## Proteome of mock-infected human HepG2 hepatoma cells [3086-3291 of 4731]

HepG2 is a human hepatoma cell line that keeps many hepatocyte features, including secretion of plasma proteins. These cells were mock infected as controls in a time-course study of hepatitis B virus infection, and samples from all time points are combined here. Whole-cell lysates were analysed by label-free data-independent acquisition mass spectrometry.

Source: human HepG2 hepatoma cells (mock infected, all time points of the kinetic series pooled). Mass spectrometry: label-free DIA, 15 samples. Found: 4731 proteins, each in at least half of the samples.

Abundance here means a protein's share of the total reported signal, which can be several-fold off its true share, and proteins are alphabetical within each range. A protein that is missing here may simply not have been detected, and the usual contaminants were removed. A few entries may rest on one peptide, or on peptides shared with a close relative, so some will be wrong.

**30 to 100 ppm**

| Symbol | Protein id | Protein name |
| --- | --- | --- |
| ACP6 | Q9NPH0 | Lysophosphatidic acid phosphatase type 6 |
| ADGRG6 | Q86SQ4 | Adhesion G-protein coupled receptor G6 |
| AKAP9 | Q99996 | A-kinase anchor protein 9 |
| AP3D1 | O14617 | AP-3 complex subunit delta-1 |
| ARGLU1 | Q9NWB6 | Arginine and glutamate-rich protein 1 |
| ATP5ME | P56385 | ATP synthase F(0) complex subunit e, mitochondrial |
| ATP7B | P35670 | Copper-transporting ATPase 2 |
| ATRN | O75882 | Attractin |
| CASP8 | Q14790 | Caspase-8 |
| CCDC12 | Q8WUD4 | Coiled-coil domain-containing protein 12 |
| CCDC51 | Q96ER9 | Mitochondrial potassium channel |
| CD276 | Q5ZPR3 | CD276 antigen |
| CES3 | Q6UWW8 | Carboxylesterase 3 |
| CLPP | Q16740 | ATP-dependent Clp protease proteolytic subunit, mitochondrial |
| CNNM4 | Q6P4Q7 | Metal transporter CNNM4 |
| COA1 | Q9GZY4 | Cytochrome c oxidase assembly factor 1 homolog |
| COG3 | Q96JB2 | Conserved oligomeric Golgi complex subunit 3 |
| DAPK3 | O43293 | Death-associated protein kinase 3 |
| DDX51 | Q8N8A6 | ATP-dependent RNA helicase DDX51 |
| DNAJB14 | Q8TBM8 | DnaJ homolog subfamily B member 14 |
| DNAJB9 | Q9UBS3 | DnaJ homolog subfamily B member 9 |
| DNAJC7 | Q99615 | DnaJ homolog subfamily C member 7 |
| DUSP9 | Q99956 | Dual specificity protein phosphatase 9 |
| F5 | P12259 | Coagulation factor V |
| FAM185A | Q8N0U4 | Protein FAM185A |
| GBE1 | Q04446 | 1,4-alpha-glucan-branching enzyme |
| HNRNPLL | Q8WVV9 | Heterogeneous nuclear ribonucleoprotein L-like |
| IL17RE | Q8NFR9 | Interleukin-17 receptor E |
| INTS4 | Q96HW7 | Integrator complex subunit 4 |
| ITIH3 | Q06033 | Inter-alpha-trypsin inhibitor heavy chain H3 |
| ITM2B | Q9Y287 | Integral membrane protein 2B |
| KDM2A | Q9Y2K7 | Lysine-specific demethylase 2A |
| MAP6D1 | Q9H9H5 | MAP6 domain-containing protein 1 |
| MICU1 | Q9BPX6 | Calcium uptake protein 1, mitochondrial |
| MPV17L | Q2QL34 | Mpv17-like protein |
| MTA3 | Q9BTC8 | Metastasis-associated protein MTA3 |
| MTPN | P58546 | Myotrophin |
| NSA2 | O95478 | Ribosome biogenesis protein NSA2 homolog |
| NUDT16L1 | Q9BRJ7 | Tudor-interacting repair regulator protein |
| PDCD10 | Q9BUL8 | Programmed cell death protein 10 |
| PDLIM2 | Q96JY6 | PDZ and LIM domain protein 2 |
| PDP1 | Q9P0J1 | [Pyruvate dehydrogenase [acetyl-transferring]]-phosphatase 1, mitochondrial |
| PIK3C2A | O00443 | Phosphatidylinositol 4-phosphate 3-kinase C2 domain-containing subunit alpha |
| PLPP3 | O14495 | Phospholipid phosphatase 3 |
| POLR1G | O15446 | DNA-directed RNA polymerase I subunit RPA34 |
| POM121C | A8CG34 | Nuclear envelope pore membrane protein POM 121C |
| PPP6R1 | Q9UPN7 | Serine/threonine-protein phosphatase 6 regulatory subunit 1 |
| RAB12 | Q6IQ22 | Ras-related protein Rab-12 |
| RAB8A | P61006 | Ras-related protein Rab-8A |
| RANBP10 | Q6VN20 | Ran-binding protein 10 |
| RBM12 | Q9NTZ6 | RNA-binding protein 12 |
| RFC4 | P35249 | Replication factor C subunit 4 |
| RPP30 | P78346 | Ribonuclease P protein subunit p30 |
| RTN4IP1 | Q8WWV3 | NAD(P)H oxidoreductase RTN4IP1, mitochondrial |
| SEC14L1 | Q92503 | SEC14-like protein 1 |
| SERPINB1 | P30740 | Leukocyte elastase inhibitor |
| SF3B5 | Q9BWJ5 | Splicing factor 3B subunit 5 |
| SFT2D2 | O95562 | Vesicle transport protein SFT2B |
| SFT2D3 | Q587I9 | Vesicle transport protein SFT2C |
| SFXN4 | Q6P4A7 | Sideroflexin-4 |
| SLC44A1 | Q8WWI5 | Choline transporter-like protein 1 |
| SLMAP | Q14BN4 | Sarcolemmal membrane-associated protein |
| SNAPIN | O95295 | SNARE-associated protein Snapin |
| TBC1D9B | Q66K14 | TBC1 domain family member 9B |
| TIAL1 | Q01085 | Nucleolysin TIAR |
| TMCC1 | O94876 | Transmembrane and coiled-coil domains protein 1 |
| TNKS1BP1 | Q9C0C2 | 182 kDa tankyrase-1-binding protein |
| TPRN | Q4KMQ1 | Taperin |
| USP10 | Q14694 | Ubiquitin carboxyl-terminal hydrolase 10 |
| VWA1 | Q6PCB0 | von Willebrand factor A domain-containing protein 1 |
| WBP2 | Q969T9 | WW domain-binding protein 2 |
| WDFY1 | Q8IWB7 | WD repeat and FYVE domain-containing protein 1 |
| WDR26 | Q9H7D7 | WD repeat-containing protein 26 |
| ZCCHC3 | Q9NUD5 | Zinc finger CCHC domain-containing protein 3 |

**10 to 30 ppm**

| Symbol | Protein id | Description |
| --- | --- | --- |
| AAMP | Q13685 | Angio-associated migratory cell protein |
| ABHD14B | Q96IU4 | Putative protein-lysine deacylase ABHD14B |
| ADCK1 | Q86TW2 | AarF domain-containing protein kinase 1 |
| ADK | P55263 | Adenosine kinase |
| AGPAT1 | Q99943 | 1-acyl-sn-glycerol-3-phosphate acyltransferase alpha |
| ANKLE2 | Q86XL3 | Ankyrin repeat and LEM domain-containing protein 2 |
| ANKRD17 | O75179 | Ankyrin repeat domain-containing protein 17 |
| AOX1 | Q06278 | Aldehyde oxidase |
| ARHGEF7 | Q14155 | Rho guanine nucleotide exchange factor 7 |
| ATP9A | O75110 | Probable phospholipid-transporting ATPase IIA |
| B4GALT1 | P15291 | Beta-1,4-galactosyltransferase 1 |
| BAD | Q92934 | Bcl2-associated agonist of cell death |
| BLOC1S2 | Q6QNY1 | Biogenesis of lysosome-related organelles complex 1 subunit 2 |
| C9orf64 | C9orf64 |  |
| CAMK2D | Q13557 | Calcium/calmodulin-dependent protein kinase type II subunit delta |
| CCSMST1 | CCSMST1 |  |
| CDC16 | Q13042 | Cell division cycle protein 16 homolog |
| CDK7 | P50613 | Cyclin-dependent kinase 7 |
| CDK9 | P50750 | Cyclin-dependent kinase 9 |
| CDKAL1 | Q5VV42 | Threonylcarbamoyladenosine tRNA methylthiotransferase |
| CHPF2 | Q9P2E5 | Chondroitin sulfate glucuronyltransferase |
| CIAO2A | Q9H5X1 | Cytosolic iron-sulfur assembly component 2A |
| CRELD1 | Q96HD1 | Protein disulfide isomerase CRELD1 |
| CTBP1 | Q13363 | C-terminal-binding protein 1 |
| CTPS1 | P17812 | CTP synthase 1 |
| CUX1 | CUX1 |  |
| DCTN4 | Q9UJW0 | Dynactin subunit 4 |
| DEGS1 | O15121 | Sphingolipid delta(4)-desaturase DES1 |
| DIDO1 | Q9BTC0 | Death-inducer obliterator 1 |
| DSTN | P60981 | Destrin |
| EIF3H | O15372 | Eukaryotic translation initiation factor 3 subunit H |
| ELP1 | O95163 | Elongator complex protein 1 |
| ESRP2 | Q9H6T0 | Epithelial splicing regulatory protein 2 |
| EWSR1 | Q01844 | RNA-binding protein EWS |
| EXOC2 | Q96KP1 | Exocyst complex component 2 |
| EXOC7 | Q9UPT5 | Exocyst complex component 7 |
| EXOSC3 | Q9NQT5 | Exosome complex component RRP40 |
| FARS2 | O95363 | Phenylalanine--tRNA ligase, mitochondrial |
| FOXRED2 | Q8IWF2 | FAD-dependent oxidoreductase domain-containing protein 2 |
| FTSJ1 | Q9UET6 | tRNA (cytidine(32)/guanosine(34)-2'-O)-methyltransferase |
| GATD1 | Q8NB37 | Glutamine amidotransferase-like class 1 domain-containing protein 1 |
| GDF15 | Q99988 | Growth/differentiation factor 15 |
| GID8 | Q9NWU2 | Glucose-induced degradation protein 8 homolog |
| GMFB | P60983 | Glia maturation factor beta |
| GNL2 | Q13823 | Nucleolar GTP-binding protein 2 |
| GSDME | O60443 | Gasdermin-E |
| GSTM2 | P28161 | Glutathione S-transferase Mu 2 |
| GTF2B | Q00403 | Transcription initiation factor IIB |
| GTF3C2 | Q8WUA4 | General transcription factor 3C polypeptide 2 |
| HARS1 | P12081 | Histidine--tRNA ligase, cytoplasmic |
| HMGN1 | P05114 | Non-histone chromosomal protein HMG-14 |
| HMX2 | A2RU54 | Homeobox protein HMX2 |
| HS1BP3 | Q53T59 | HCLS1-binding protein 3 |
| IFIH1 | Q9BYX4 | Interferon-induced helicase C domain-containing protein 1 |
| INTS10 | Q9NVR2 | Integrator complex subunit 10 |
| INTS7 | Q9NVH2 | Integrator complex subunit 7 |
| ITPR3 | Q14573 | Inositol 1,4,5-trisphosphate-gated calcium channel ITPR3 |
| JAKMIP3 | Q5VZ66 | Janus kinase and microtubule-interacting protein 3 |
| KCTD10 | Q9H3F6 | BTB/POZ domain-containing adapter for CUL3-mediated RhoA degradation protein 3 |
| KCTD5 | Q9NXV2 | BTB/POZ domain-containing protein KCTD5 |
| KLC1 | Q07866 | Kinesin light chain 1 |
| LRRFIP2 | Q9Y608 | Leucine-rich repeat flightless-interacting protein 2 |
| LRWD1 | Q9UFC0 | Leucine-rich repeat and WD repeat-containing protein 1 |
| MAN1A2 | O60476 | Mannosyl-oligosaccharide 1,2-alpha-mannosidase IB |
| MDN1 | Q9NU22 | Midasin |
| MED25 | Q71SY5 | Mediator of RNA polymerase II transcription subunit 25 |
| MIDEAS | Q6PJG2 | Mitotic deacetylase-associated SANT domain protein |
| MKI67 | P46013 | Proliferation marker protein Ki-67 |
| MLF2 | Q15773 | Myeloid leukemia factor 2 |
| MOCS3 | O95396 | Adenylyltransferase and sulfurtransferase MOCS3 |
| MORF4L1 | Q9UBU8 | Mortality factor 4-like protein 1 |
| MPHOSPH6 | Q99547 | M-phase phosphoprotein 6 |
| MTRF1 | O75570 | Peptide chain release factor 1, mitochondrial |
| NCKAP1 | Q9Y2A7 | Nck-associated protein 1 |
| NELFE | P18615 | Negative elongation factor E |
| NOP10 | Q9NPE3 | H/ACA ribonucleoprotein complex subunit 3 |
| NSUN2 | Q08J23 | RNA cytosine C(5)-methyltransferase NSUN2 |
| NUDT8 | Q8WV74 | Mitochondrial coenzyme A diphosphatase NUDT8 |
| NUFIP2 | Q7Z417 | FMR1-interacting protein NUFIP2 |
| NUTF2 | P61970 | Nuclear transport factor 2 |
| OPLAH | O14841 | 5-oxoprolinase |
| OPTN | Q96CV9 | Optineurin |
| PALM3 | A6NDB9 | Paralemmin-3 |
| PAXBP1 | Q9Y5B6 | PAX3- and PAX7-binding protein 1 |
| PCYT1A | P49585 | Choline-phosphate cytidylyltransferase A |
| PDLIM7 | Q9NR12 | PDZ and LIM domain protein 7 |
| PMVK | Q15126 | Phosphomevalonate kinase |
| POP1 | Q99575 | Ribonucleases P/MRP protein subunit POP1 |
| PRKAG1 | P54619 | 5'-AMP-activated protein kinase subunit gamma-1 |
| PTPN23 | Q9H3S7 | Tyrosine-protein phosphatase non-receptor type 23 |
| PUM1 | Q14671 | Pumilio homolog 1 |
| PURA | Q00577 | Transcriptional activator protein Pur-alpha |
| PYM1 | Q9BRP8 | Partner of Y14 and mago |
| RAB3GAP2 | Q9H2M9 | Rab3 GTPase-activating protein non-catalytic subunit |
| RAB5B | P61020 | Ras-related protein Rab-5B |
| RCC2 | Q9P258 | Protein RCC2 |
| RFC1 | P35251 | Replication factor C subunit 1 |
| RPP40 | O75818 | Ribonuclease P protein subunit p40 |
| RRP36 | Q96EU6 | Ribosomal RNA processing protein 36 homolog |
| RSPRY1 | Q96DX4 | RING finger and SPRY domain-containing protein 1 |
| SAE1 | Q9UBE0 | SUMO-activating enzyme subunit 1 |
| SF3A2 | Q15428 | Splicing factor 3A subunit 2 |
| SIPA1L3 | O60292 | Signal-induced proliferation-associated 1-like protein 3 |
| SLC12A2 | P55011 | Solute carrier family 12 member 2 |
| SLC35E1 | Q96K37 | Solute carrier family 35 member E1 |
| SNX3 | O60493 | Sorting nexin-3 |
| SORBS3 | O60504 | Vinexin |
| SPATS2L | Q9NUQ6 | SPATS2-like protein |
| SPEN | Q96T58 | Msx2-interacting protein |
| SPINT1 | O43278 | Kunitz-type protease inhibitor 1 |
| SRP19 | P09132 | Signal recognition particle 19 kDa protein |
| SRP54 | P61011 | Signal recognition particle subunit SRP54 |
| SRPK3 | Q9UPE1 | SRSF protein kinase 3 |
| STXBP2 | Q15833 | Syntaxin-binding protein 2 |
| SUN1 | O94901 | SUN domain-containing protein 1 |
| TCF25 | Q9BQ70 | Ribosome quality control complex subunit TCF25 |
| TEX2 | Q8IWB9 | Testis-expressed protein 2 |
| TGFBI | Q15582 | Transforming growth factor-beta-induced protein ig-h3 |
| TMEM219 | Q86XT9 | Insulin-like growth factor-binding protein 3 receptor |
| TOMM40L | Q969M1 | Mitochondrial import receptor subunit TOM40B |
| TPT1 | P13693 | Translationally-controlled tumor protein |
| TPTE | P56180 | Putative tyrosine-protein phosphatase TPTE |
| TRUB2 | O95900 | Pseudouridylate synthase TRUB2, mitochondrial |
| TSTA3 | TSTA3 |  |
| UACA | Q9BZF9 | Uveal autoantigen with coiled-coil domains and ankyrin repeats |
| UBR5 | O95071 | E3 ubiquitin-protein ligase UBR5 |
| USP20 | Q9Y2K6 | Ubiquitin carboxyl-terminal hydrolase 20 |
| WASL | O00401 | Actin nucleation-promoting factor WASL |
| YEATS4 | O95619 | YEATS domain-containing protein 4 |
| ZC3H18 | Q86VM9 | Zinc finger CCCH domain-containing protein 18 |
| ZNF426 | Q9BUY5 | Zinc finger protein 426 |
| ZNF593 | O00488 | Zinc finger protein 593 |